== Danio rerio bfsp1, Filensin ==

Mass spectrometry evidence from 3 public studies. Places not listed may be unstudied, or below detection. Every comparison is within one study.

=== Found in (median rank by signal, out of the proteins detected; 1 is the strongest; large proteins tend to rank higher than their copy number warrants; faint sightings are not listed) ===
eye — #64 of 560 (1 study)
embryo — #3000 of 7700 (1 study)

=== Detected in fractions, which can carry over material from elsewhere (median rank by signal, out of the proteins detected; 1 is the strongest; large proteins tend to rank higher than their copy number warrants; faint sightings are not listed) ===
lens, nucleus — #57 of 1500 (1 study)
lens, cortex — #69 of 1600 (1 study)

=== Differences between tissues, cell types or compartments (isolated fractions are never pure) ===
lens of adult wild-type AB zebrafish; lens nucleus vs lens cortex: 3.3-fold higher (n=3)